**Rattus norvegicus Caskin1 (Caskin-1) [Q8VHK2]**

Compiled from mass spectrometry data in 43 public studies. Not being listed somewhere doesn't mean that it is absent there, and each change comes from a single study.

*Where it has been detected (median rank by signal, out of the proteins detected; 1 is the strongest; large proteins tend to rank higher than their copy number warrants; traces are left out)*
* lateral septum; #220 of 3800 (1 study)
* neurointermediate lobe of pituitary; #470 of 7400 (2 studies, 220 to 720)
* visual cortex; #270 of 1900 (1 study)
* frontal cortex; #540 of 5800 (2 studies, 480 to 610)
* medial amygdala; #610 of 4500 (1 study)
* hippocampus; #630 of 4400 (9 studies, middle half 460 to 1100)
* medial prefrontal cortex; #720 of 4500 (1 study)
* neocortex; #760 of 3300 (1 study)
* cerebellum molecular layer; #1000 of 5100 (1 study)
* cerebellar white matter; #1100 of 4900 (1 study)
* brain; #920 of 3200 (9 studies, middle half 640 to 1300)
* nucleus accumbens; #1300 of 5900 (2 studies, 860 to 1800)
* cerebral cortex; #1200 of 3900 (1 study)
* spinal dorsal horn; #850 of 1700 (1 study)
* spinal cord; #1600 of 5500 (4 studies, 930 to 1900)
* cortical neurons; #1600 of 4700 (1 study)
* trigeminal ganglion; #2000 of 4800 (1 study)
* lung; #1900 of 2700 (1 study)
* INS-1 cells; #3100 of 5000 (1 study)

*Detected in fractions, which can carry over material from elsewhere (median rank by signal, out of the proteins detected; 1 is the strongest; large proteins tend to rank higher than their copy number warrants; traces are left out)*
* hippocampus, synaptoneurosomes; #270 of 3800 (1 study)
* frontal cortex, synaptosomes; #390 of 6700 (1 study)
* cultured neurons, membranes; #370 of 2300 (1 study)
* prefrontal cortex, synaptosomes; #350 of 1800 (1 study)
* hippocampus, synaptosomes; #500 of 2100 (1 study)

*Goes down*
* right cerebral cortex of adult rats; MCAO with 1 day reperfusion vs sham: 1.5× (n=4)
* right cerebral cortex of adult rats; MCAO with 7 days reperfusion vs sham: 1.6× (n=4)
* rat primary oligodendrocyte precursor cells differentiated into oligodendrocytes in culture for 72 h after siRNA electroporation; Fbxw7 siRNA knockdown vs non-targeting control siRNA: 1.6× (n=5)
* spinal cord of adult Sprague-Dawley rats; cryoapplication spinal cord injury site vs intact (15 h): 1.6× (n=2)

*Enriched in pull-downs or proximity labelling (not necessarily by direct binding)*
* GST-14-3-3 epsilon pull-downs from cortical neuron lysate of embryonic rats; wild-type 14-3-3 pull-down vs K49E mutant 14-3-3 pull-down, both with vehicle: quantified only in WT vehicle (n=3)

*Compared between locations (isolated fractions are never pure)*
* Rattus norvegicus; brain vs liver: quantified only in brain (n=3)

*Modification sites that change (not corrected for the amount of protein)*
* S988 phosphorylation (Q8VHK2): kidney of Wistar rats; cyclosporine A (3 days) vs saline vehicle: 1.3× higher (n=4)